Title: seqA (Negative modulator of initiation of replication) in Aggregatibacter aphrophilus

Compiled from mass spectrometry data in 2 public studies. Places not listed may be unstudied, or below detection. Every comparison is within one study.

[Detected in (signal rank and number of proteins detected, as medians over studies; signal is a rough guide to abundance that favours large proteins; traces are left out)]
  cultured cells	#280 of 1600 (1 study)

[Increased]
  immortalized human gingival keratinocyte HGEK-16 cells | HK83 Δhcp vs wild-type HK83, both with A. actinomycetemcomitans JP2 | 7.9-fold (n=6)
  immortalized human gingival keratinocyte HGEK-16 cells | HK83 Δtle5 Δglh vs wild-type HK83, both with A. actinomycetemcomitans JP2 | 15-fold (n=6)